Putative polysaccharide deacetylase (cda1), Schizosaccharomyces pombe

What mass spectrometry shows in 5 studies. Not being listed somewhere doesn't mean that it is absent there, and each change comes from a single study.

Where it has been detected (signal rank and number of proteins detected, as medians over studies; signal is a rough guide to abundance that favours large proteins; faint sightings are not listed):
  cultured cells  rank 1500 of 2400 (3 studies, 450 to 1500)

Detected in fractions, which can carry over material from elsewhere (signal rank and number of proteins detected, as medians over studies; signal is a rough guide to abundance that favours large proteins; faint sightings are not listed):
  cultured cells, culture medium  rank 430 of 2800 (1 study)

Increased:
  phosphate-free medium for 4 h vs before starvation — Schizosaccharomyces pombe whole-cell lysates — 1.5×
  phosphate-free medium for 8 h vs before starvation — Schizosaccharomyces pombe whole-cell lysates — 3.8×
  phosphate-free medium for 12 h vs before starvation — Schizosaccharomyces pombe whole-cell lysates — 4.7×
  phosphate-free medium for 24 h vs before starvation — Schizosaccharomyces pombe whole-cell lysates — 5×

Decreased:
  phosphate starvation for 12 h vs phosphate-replete medium — culture medium of Schizosaccharomyces pombe cells grown in defined synthetic medium for 12 h — 2.1× (n=3)